== TLR4 agonist versus untreated mouse bone marrow-derived macrophages: lipid species (1 to 194 of 389) ==

Mouse bone marrow-derived macrophages were stimulated for 48 h with a TLR4 agonist or given only a media change. TLR4 recognises bacterial lipopolysaccharide and signals through both MyD88 and TRIF, giving inflammatory cytokine and type I interferon responses.

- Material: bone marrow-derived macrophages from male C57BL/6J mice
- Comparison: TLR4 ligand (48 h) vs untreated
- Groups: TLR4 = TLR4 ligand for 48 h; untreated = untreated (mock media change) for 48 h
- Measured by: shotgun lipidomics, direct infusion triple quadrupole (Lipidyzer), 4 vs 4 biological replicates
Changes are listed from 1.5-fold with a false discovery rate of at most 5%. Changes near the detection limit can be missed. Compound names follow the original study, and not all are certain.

Of 501 compounds tested, 385 were higher and 4 lower in “TLR4” than in “untreated”.

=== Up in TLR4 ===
{"Molecule": "TG 14:0_32:1", "Fold": "120x", "Consistent replicates": "4/4"}
{"Molecule": "TG 16:0_30:0", "Fold": "110x", "Consistent replicates": "4/4"}
{"Molecule": "TG 14:0_32:0", "Fold": "110x", "Consistent replicates": "4/4"}
{"Molecule": "TG 14:0_34:1", "Fold": "100x", "Consistent replicates": "4/4"}
{"Molecule": "TG 18:1_30:0", "Fold": "100x", "Consistent replicates": "4/4"}
{"Molecule": "TG 14:0_34:0", "Fold": "83x", "Consistent replicates": "4/4"}
{"Molecule": "TG 16:0_32:1", "Fold": "81x", "Consistent replicates": "4/4"}
{"Molecule": "TG 18:0_30:0", "Fold": "75x", "Consistent replicates": "4/4"}
{"Molecule": "TG 20:4_32:0", "Fold": "74x", "Consistent replicates": "4/4"}
{"Molecule": "TG 14:0_36:2", "Fold": "74x", "Consistent replicates": "4/4"}
{"Molecule": "TG 18:1_30:1", "Fold": "73x", "Consistent replicates": "4/4"}
{"Molecule": "TG 16:0_32:2", "Fold": "73x", "Consistent replicates": "4/4"}
{"Molecule": "TG 14:0_34:2", "Fold": "72x", "Consistent replicates": "4/4"}
{"Molecule": "TG 18:1_32:1", "Fold": "70x", "Consistent replicates": "4/4"}
{"Molecule": "TG 16:1_32:0", "Fold": "68x", "Consistent replicates": "4/4"}
{"Molecule": "TG 16:1_32:1", "Fold": "66x", "Consistent replicates": "4/4"}
{"Molecule": "TG 16:0_34:2", "Fold": "66x", "Consistent replicates": "4/4"}
{"Molecule": "TG 16:1_30:0", "Fold": "65x", "Consistent replicates": "4/4"}
{"Molecule": "TG 22:6_32:0", "Fold": "61x", "Consistent replicates": "4/4"}
{"Molecule": "TG 14:0_36:1", "Fold": "61x", "Consistent replicates": "4/4"}
{"Molecule": "TG 22:6_32:1", "Fold": "61x", "Consistent replicates": "4/4"}
{"Molecule": "TG 16:0_36:4", "Fold": "61x", "Consistent replicates": "4/4"}
{"Molecule": "TG 18:1_31:0", "Fold": "60x", "Consistent replicates": "4/4"}
{"Molecule": "TG 16:0_31:0", "Fold": "59x", "Consistent replicates": "4/4"}
{"Molecule": "TG 20:4_34:1", "Fold": "58x", "Consistent replicates": "4/4"}
{"Molecule": "TG 16:0_38:6", "Fold": "58x", "Consistent replicates": "4/4"}
{"Molecule": "TG 20:1_32:1", "Fold": "57x", "Consistent replicates": "4/4"}
{"Molecule": "TG 16:1_34:1", "Fold": "57x", "Consistent replicates": "4/4"}
{"Molecule": "TG 16:0_32:0", "Fold": "56x", "Consistent replicates": "4/4"}
{"Molecule": "TG 16:1_34:2", "Fold": "56x", "Consistent replicates": "4/4"}
{"Molecule": "TG 22:6_34:1", "Fold": "56x", "Consistent replicates": "4/4"}
{"Molecule": "TG 18:2_34:1", "Fold": "56x", "Consistent replicates": "4/4"}
{"Molecule": "TG 22:6_34:0", "Fold": "55x", "Consistent replicates": "4/4"}
{"Molecule": "TG 15:0_34:1", "Fold": "55x", "Consistent replicates": "4/4"}
{"Molecule": "TG 18:1_34:2", "Fold": "54x", "Consistent replicates": "4/4"}
{"Molecule": "TG 18:2_32:0", "Fold": "53x", "Consistent replicates": "4/4"}
{"Molecule": "TG 16:0_36:3", "Fold": "53x", "Consistent replicates": "4/4"}
{"Molecule": "TG 15:0_36:2", "Fold": "52x", "Consistent replicates": "4/4"}
{"Molecule": "TG 16:0_40:1", "Fold": "52x", "Consistent replicates": "4/4"}
{"Molecule": "TG 22:6_36:1", "Fold": "52x", "Consistent replicates": "4/4"}
{"Molecule": "TG 16:1_36:2", "Fold": "52x", "Consistent replicates": "4/4"}
{"Molecule": "TG 20:4_32:1", "Fold": "52x", "Consistent replicates": "4/4"}
{"Molecule": "TG 18:1_33:0", "Fold": "51x", "Consistent replicates": "4/4"}
{"Molecule": "TG 20:1_30:0", "Fold": "51x", "Consistent replicates": "4/4"}
{"Molecule": "TG 18:0_32:1", "Fold": "50x", "Consistent replicates": "4/4"}
{"Molecule": "TG 16:0_34:1", "Fold": "50x", "Consistent replicates": "4/4"}
{"Molecule": "TG 18:0_31:0", "Fold": "50x", "Consistent replicates": "4/4"}
{"Molecule": "TG 18:1_32:0", "Fold": "50x", "Consistent replicates": "4/4"}
{"Molecule": "TG 16:0_33:0", "Fold": "50x", "Consistent replicates": "4/4"}
{"Molecule": "TG 16:0_36:2", "Fold": "49x", "Consistent replicates": "4/4"}
{"Molecule": "TG 18:1_32:2", "Fold": "49x", "Consistent replicates": "4/4"}
{"Molecule": "TG 18:1_31:1", "Fold": "48x", "Consistent replicates": "4/4"}
{"Molecule": "TG 20:4_34:0", "Fold": "48x", "Consistent replicates": "4/4"}
{"Molecule": "TG 18:1_36:3", "Fold": "48x", "Consistent replicates": "4/4"}
{"Molecule": "TG 16:0_40:6", "Fold": "47x", "Consistent replicates": "4/4"}
{"Molecule": "TG 16:0_33:1", "Fold": "47x", "Consistent replicates": "4/4"}
{"Molecule": "TG 18:1_38:6", "Fold": "46x", "Consistent replicates": "4/4"}
{"Molecule": "TG 14:0_36:0", "Fold": "46x", "Consistent replicates": "4/4"}
{"Molecule": "TG 16:0_40:7", "Fold": "46x", "Consistent replicates": "4/4"}
{"Molecule": "TG 18:1_40:1", "Fold": "46x", "Consistent replicates": "4/4"}
{"Molecule": "TG 16:0_38:5", "Fold": "46x", "Consistent replicates": "4/4"}
{"Molecule": "TG 18:0_40:7", "Fold": "46x", "Consistent replicates": "4/4"}
{"Molecule": "TG 18:0_38:6", "Fold": "46x", "Consistent replicates": "4/4"}
{"Molecule": "TG 20:4_36:1", "Fold": "46x", "Consistent replicates": "4/4"}
{"Molecule": "TG 18:1_34:1", "Fold": "45x", "Consistent replicates": "4/4"}
{"Molecule": "TG 18:2_34:0", "Fold": "45x", "Consistent replicates": "4/4"}
{"Molecule": "TG 18:0_34:2", "Fold": "45x", "Consistent replicates": "4/4"}
{"Molecule": "TG 16:0_34:3", "Fold": "45x", "Consistent replicates": "4/4"}
{"Molecule": "TG 15:0_32:0", "Fold": "44x", "Consistent replicates": "4/4"}
{"Molecule": "TG 18:0_33:1", "Fold": "43x", "Consistent replicates": "4/4"}
{"Molecule": "TG 18:1_36:4", "Fold": "42x", "Consistent replicates": "4/4"}
{"Molecule": "TG 18:0_33:0", "Fold": "42x", "Consistent replicates": "4/4"}
{"Molecule": "TG 18:1_36:2", "Fold": "42x", "Consistent replicates": "4/4"}
{"Molecule": "TG 20:1_32:0", "Fold": "42x", "Consistent replicates": "4/4"}
{"Molecule": "TG 16:0_33:2", "Fold": "42x", "Consistent replicates": "4/4"}
{"Molecule": "TG 18:1_38:5", "Fold": "42x", "Consistent replicates": "4/4"}
{"Molecule": "CE 20:1", "Fold": "41x", "Consistent replicates": "4/4"}
{"Molecule": "TG 18:0_38:5", "Fold": "41x", "Consistent replicates": "4/4"}
{"Molecule": "TG 16:1_34:0", "Fold": "41x", "Consistent replicates": "4/4"}
{"Molecule": "TG 18:2_36:2", "Fold": "41x", "Consistent replicates": "4/4"}
{"Molecule": "TG 20:4_36:2", "Fold": "41x", "Consistent replicates": "4/4"}
{"Molecule": "TG 18:1_40:7", "Fold": "40x", "Consistent replicates": "4/4"}
{"Molecule": "TG 16:0_38:4", "Fold": "40x", "Consistent replicates": "4/4"}
{"Molecule": "TG 18:1_35:0", "Fold": "40x", "Consistent replicates": "4/4"}
{"Molecule": "TG 16:0_40:5", "Fold": "40x", "Consistent replicates": "4/4"}
{"Molecule": "TG 14:0_35:1", "Fold": "40x", "Consistent replicates": "4/4"}
{"Molecule": "TG 16:1_36:1", "Fold": "40x", "Consistent replicates": "4/4"}
{"Molecule": "TG 18:0_36:4", "Fold": "40x", "Consistent replicates": "4/4"}
{"Molecule": "TG 22:6_36:2", "Fold": "40x", "Consistent replicates": "4/4"}
{"Molecule": "TG 18:1_29:0", "Fold": "40x", "Consistent replicates": "4/4"}
{"Molecule": "TG 22:5_32:0", "Fold": "39x", "Consistent replicates": "4/4"}
{"Molecule": "TG 16:0_38:0", "Fold": "39x", "Consistent replicates": "4/4"}
{"Molecule": "TG 18:0_36:3", "Fold": "39x", "Consistent replicates": "4/4"}
{"Molecule": "TG 16:0_36:1", "Fold": "39x", "Consistent replicates": "4/4"}
{"Molecule": "TG 16:0_40:2", "Fold": "38x", "Consistent replicates": "4/4"}
{"Molecule": "TG 15:0_36:1", "Fold": "38x", "Consistent replicates": "4/4"}
{"Molecule": "TG 16:0_34:0", "Fold": "38x", "Consistent replicates": "4/4"}
{"Molecule": "TG 18:2_36:1", "Fold": "38x", "Consistent replicates": "4/4"}
{"Molecule": "TG 16:0_35:1", "Fold": "38x", "Consistent replicates": "4/4"}
{"Molecule": "TG 17:0_34:0", "Fold": "38x", "Consistent replicates": "4/4"}
{"Molecule": "TG 16:1_36:3", "Fold": "37x", "Consistent replicates": "4/4"}
{"Molecule": "TG 22:5_34:1", "Fold": "37x", "Consistent replicates": "4/4"}
{"Molecule": "TG 18:0_32:0", "Fold": "37x", "Consistent replicates": "4/4"}
{"Molecule": "TG 16:0_38:1", "Fold": "37x", "Consistent replicates": "4/4"}
{"Molecule": "TG 18:1_33:1", "Fold": "37x", "Consistent replicates": "4/4"}
{"Molecule": "TG 15:0_34:0", "Fold": "37x", "Consistent replicates": "4/4"}
{"Molecule": "TG 20:0_34:1", "Fold": "36x", "Consistent replicates": "4/4"}
{"Molecule": "CE 14:0", "Fold": "36x", "Consistent replicates": "4/4"}
{"Molecule": "TG 18:0_35:1", "Fold": "36x", "Consistent replicates": "4/4"}
{"Molecule": "TG 16:0_35:0", "Fold": "36x", "Consistent replicates": "4/4"}
{"Molecule": "TG 16:1_35:1", "Fold": "36x", "Consistent replicates": "4/4"}
{"Molecule": "TG 18:0_34:1", "Fold": "36x", "Consistent replicates": "4/4"}
{"Molecule": "TG 18:1_34:3", "Fold": "35x", "Consistent replicates": "4/4"}
{"Molecule": "TG 18:1_40:2", "Fold": "35x", "Consistent replicates": "4/4"}
{"Molecule": "TG 18:1_34:0", "Fold": "35x", "Consistent replicates": "4/4"}
{"Molecule": "TG 18:0_40:6", "Fold": "35x", "Consistent replicates": "4/4"}
{"Molecule": "TG 18:1_40:6", "Fold": "35x", "Consistent replicates": "4/4"}
{"Molecule": "TG 16:0_38:2", "Fold": "35x", "Consistent replicates": "4/4"}
{"Molecule": "TG 18:1_38:4", "Fold": "35x", "Consistent replicates": "4/4"}
{"Molecule": "CE 18:0", "Fold": "35x", "Consistent replicates": "4/4"}
{"Molecule": "TG 17:0_32:0", "Fold": "35x", "Consistent replicates": "4/4"}
{"Molecule": "TG 16:0_36:7", "Fold": "34x", "Consistent replicates": "4/4"}
{"Molecule": "TG 22:5_34:0", "Fold": "34x", "Consistent replicates": "4/4"}
{"Molecule": "TG 17:0_34:1", "Fold": "34x", "Consistent replicates": "4/4"}
{"Molecule": "TG 22:5_36:1", "Fold": "34x", "Consistent replicates": "4/4"}
{"Molecule": "TG 17:0_36:1", "Fold": "34x", "Consistent replicates": "4/4"}
{"Molecule": "TG 22:4_32:0", "Fold": "34x", "Consistent replicates": "4/4"}
{"Molecule": "TG 18:1_36:1", "Fold": "34x", "Consistent replicates": "4/4"}
{"Molecule": "CE 22:1", "Fold": "34x", "Consistent replicates": "4/4"}
{"Molecule": "TG 16:0_38:3", "Fold": "34x", "Consistent replicates": "4/4"}
{"Molecule": "TG 17:0_36:2", "Fold": "34x", "Consistent replicates": "4/4"}
{"Molecule": "TG 20:1_34:2", "Fold": "33x", "Consistent replicates": "4/4"}
{"Molecule": "TG 18:0_36:2", "Fold": "33x", "Consistent replicates": "4/4"}
{"Molecule": "TG 22:6_33:1", "Fold": "33x", "Consistent replicates": "4/4"}
{"Molecule": "TG 18:1_40:5", "Fold": "32x", "Consistent replicates": "4/4"}
{"Molecule": "TG 20:1_34:1", "Fold": "32x", "Consistent replicates": "4/4"}
{"Molecule": "TG 18:1_35:1", "Fold": "32x", "Consistent replicates": "4/4"}
{"Molecule": "TG 22:4_34:1", "Fold": "32x", "Consistent replicates": "4/4"}
{"Molecule": "TG 16:1_38:5", "Fold": "32x", "Consistent replicates": "4/4"}
{"Molecule": "TG 16:1_33:0", "Fold": "32x", "Consistent replicates": "4/4"}
{"Molecule": "TG 20:4_36:0", "Fold": "31x", "Consistent replicates": "4/4"}
{"Molecule": "TG 16:0_37:1", "Fold": "31x", "Consistent replicates": "4/4"}
{"Molecule": "TG 16:0_36:0", "Fold": "31x", "Consistent replicates": "4/4"}
{"Molecule": "TG 18:1_37:1", "Fold": "30x", "Consistent replicates": "4/4"}
{"Molecule": "TG 18:1_38:0", "Fold": "30x", "Consistent replicates": "4/4"}
{"Molecule": "TG 22:5_32:1", "Fold": "30x", "Consistent replicates": "4/4"}
{"Molecule": "TG 18:1_37:2", "Fold": "30x", "Consistent replicates": "4/4"}
{"Molecule": "TG 18:2_36:0", "Fold": "30x", "Consistent replicates": "4/4"}
{"Molecule": "TG 18:0_38:4", "Fold": "29x", "Consistent replicates": "4/4"}
{"Molecule": "TG 16:0_40:4", "Fold": "29x", "Consistent replicates": "4/4"}
{"Molecule": "CE 18:1", "Fold": "29x", "Consistent replicates": "4/4"}
{"Molecule": "TG 17:0_32:1", "Fold": "29x", "Consistent replicates": "4/4"}
{"Molecule": "TG 16:0_37:2", "Fold": "29x", "Consistent replicates": "4/4"}
{"Molecule": "TG 16:1_38:4", "Fold": "28x", "Consistent replicates": "4/4"}
{"Molecule": "TG 22:4_34:0", "Fold": "28x", "Consistent replicates": "4/4"}
{"Molecule": "TG 18:0_34:3", "Fold": "28x", "Consistent replicates": "4/4"}
{"Molecule": "TG 20:3_32:0", "Fold": "28x", "Consistent replicates": "4/4"}
{"Molecule": "TG 20:2_32:0", "Fold": "28x", "Consistent replicates": "4/4"}
{"Molecule": "TG 20:1_34:0", "Fold": "28x", "Consistent replicates": "4/4"}
{"Molecule": "TG 18:1_40:4", "Fold": "28x", "Consistent replicates": "4/4"}
{"Molecule": "TG 16:1_36:0", "Fold": "27x", "Consistent replicates": "4/4"}
{"Molecule": "TG 20:2_34:1", "Fold": "27x", "Consistent replicates": "4/4"}
{"Molecule": "TG 18:0_34:0", "Fold": "27x", "Consistent replicates": "4/4"}
{"Molecule": "TG 20:1_36:2", "Fold": "26x", "Consistent replicates": "4/4"}
{"Molecule": "TG 18:1_38:3", "Fold": "26x", "Consistent replicates": "4/4"}
{"Molecule": "TG 16:1_33:1", "Fold": "26x", "Consistent replicates": "4/4"}
{"Molecule": "TG 16:1_38:2", "Fold": "26x", "Consistent replicates": "4/4"}
{"Molecule": "TG 18:1_36:0", "Fold": "26x", "Consistent replicates": "4/4"}
{"Molecule": "CE 24:1", "Fold": "26x", "Consistent replicates": "4/4"}
{"Molecule": "TG 20:1_36:1", "Fold": "26x", "Consistent replicates": "4/4"}
{"Molecule": "TG 18:0_36:1", "Fold": "26x", "Consistent replicates": "4/4"}
{"Molecule": "TG 20:4_34:2", "Fold": "26x", "Consistent replicates": "4/4"}
{"Molecule": "TG 22:5_36:2", "Fold": "25x", "Consistent replicates": "4/4"}
{"Molecule": "CE 24:0", "Fold": "25x", "Consistent replicates": "4/4"}
{"Molecule": "TG 20:3_34:1", "Fold": "25x", "Consistent replicates": "4/4"}
{"Molecule": "TG 18:1_38:2", "Fold": "24x", "Consistent replicates": "4/4"}
{"Molecule": "TG 16:1_35:2", "Fold": "24x", "Consistent replicates": "4/4"}
{"Molecule": "TG 20:0_36:2", "Fold": "23x", "Consistent replicates": "4/4"}
{"Molecule": "TG 22:5_34:2", "Fold": "23x", "Consistent replicates": "4/4"}
{"Molecule": "TG 18:0_38:2", "Fold": "23x", "Consistent replicates": "4/4"}
{"Molecule": "TG 16:0_40:3", "Fold": "23x", "Consistent replicates": "4/4"}
{"Molecule": "TG 18:0_36:0", "Fold": "22x", "Consistent replicates": "4/4"}
{"Molecule": "CE 20:0", "Fold": "22x", "Consistent replicates": "4/4"}
{"Molecule": "TG 16:0_35:2", "Fold": "22x", "Consistent replicates": "4/4"}
{"Molecule": "TG 20:4_38:2", "Fold": "22x", "Consistent replicates": "4/4"}
{"Molecule": "CE 20:2", "Fold": "21x", "Consistent replicates": "4/4"}
{"Molecule": "TG 20:2_36:2", "Fold": "20x", "Consistent replicates": "4/4"}
{"Molecule": "TG 20:2_34:0", "Fold": "20x", "Consistent replicates": "4/4"}
{"Molecule": "TG 18:0_38:3", "Fold": "20x", "Consistent replicates": "4/4"}
{"Molecule": "TG 16:1_31:0", "Fold": "20x", "Consistent replicates": "4/4"}

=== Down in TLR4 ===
{"Compound": "PE P-18:1/16:0", "Fold": "2.9x", "Consistent replicates": "4/4"}
{"Compound": "PE P-16:0/16:0", "Fold": "2.8x", "Consistent replicates": "4/4"}
{"Compound": "PE P-18:0/16:0", "Fold": "1.9x", "Consistent replicates": "4/4"}
{"Compound": "PE O-16:0/16:0", "Fold": "1.5x", "Consistent replicates": "4/4"}

Triacylglycerols dominate the increases, rising up to about 120-fold, especially those rich in myristate and palmitate. Almost nothing decreases apart from a few 16:0 ether and plasmalogen PE species. Activated macrophages stop dividing and enlarge, so part of the broad per-cell increase may reflect bigger cells.